# Small molecules identified in adult mouse meat (Mus musculus)

Meat from an adult mouse, sampled as a food item, was extracted with ethanol and analysed by reversed-phase LC-MS/MS in positive ion mode. Compounds were named by matching fragment spectra to libraries, so many metabolites remain unnamed.

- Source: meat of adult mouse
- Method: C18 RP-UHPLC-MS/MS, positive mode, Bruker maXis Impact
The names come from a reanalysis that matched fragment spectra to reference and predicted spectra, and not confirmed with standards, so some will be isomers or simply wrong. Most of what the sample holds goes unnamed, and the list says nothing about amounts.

- Anserine
- Asp-Phe
- Carnosine
- Lumichrome
- N6-Succinyladenosine
- N6-Threonylcarbamoyladenosine
- Pantothenic acid
- Phenylalanine
- Tryptophan
- Tyrosine

Carnosine and its methylated form anserine are histidine-containing dipeptides that are abundant in vertebrate skeletal muscle. Modified adenosines, pantothenic acid (vitamin B5) and lumichrome, a riboflavin breakdown product, are also listed.